## Q9D9C7 (Uncharacterized protein C3orf62 homolog), Mus musculus

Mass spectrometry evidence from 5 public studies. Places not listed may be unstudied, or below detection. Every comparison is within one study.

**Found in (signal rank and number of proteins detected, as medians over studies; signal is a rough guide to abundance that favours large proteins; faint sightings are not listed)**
calvaria: no. 770 of 4600 (1 study)
round spermatids: no. 2100 of 7000 (1 study)
pelvis: no. 2400 of 6100 (1 study)
forearm bone: no. 3000 of 6400 (1 study)
femur: no. 3400 of 6200 (1 study)
testis: no. 4400 of 7900 (2 studies, 2500 to 6400)

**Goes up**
zygotene vs leptotene spermatocytes, in sorted male germ cells from mouse testis: 13x (n=3)
early pachytene vs zygotene spermatocytes, in sorted male germ cells from mouse testis: 8x (n=3)

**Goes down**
round spermatids vs late diplotene spermatocytes, in sorted male germ cells from mouse testis: 3.8x (n=3)
Stra8-Cre Rnu11 (U11 snRNA) knockout vs control, in testes of postnatal day 14 mice: 2.5x (n=3)

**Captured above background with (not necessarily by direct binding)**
TESMIN-BioID2-FLAG transgenic Tesmin knockout vs wild type, in anti-FLAG immunoprecipitates from testicular germ cells of mice: quantified only in TESMIN-BioID2 (n=3)